Title: Dihydropyrimidine dehydrogenase (DPYD) in Gallus gallus

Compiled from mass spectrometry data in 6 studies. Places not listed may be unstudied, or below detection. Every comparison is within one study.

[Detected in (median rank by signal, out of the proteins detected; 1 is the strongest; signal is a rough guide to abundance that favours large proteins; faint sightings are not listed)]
- liver — no. 1100 of 3300 (2 studies, 660 to 1500)
- midbrain — no. 3600 of 5800 (1 study)
- bursa of Fabricius (Gallus gallus with Reticuloendotheliosis virus) — no. 3800 of 5600 (1 study)
- DT40 cells — no. 4200 of 6100 (1 study)

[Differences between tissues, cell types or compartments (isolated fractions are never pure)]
- migrasomes (collagen) vs cell body, in Gallus gallus embryo cells: 1.6× lower (n=3)
- migrasomes (trypsin) vs cell body, in Gallus gallus embryo cells: 1.4× lower (n=2)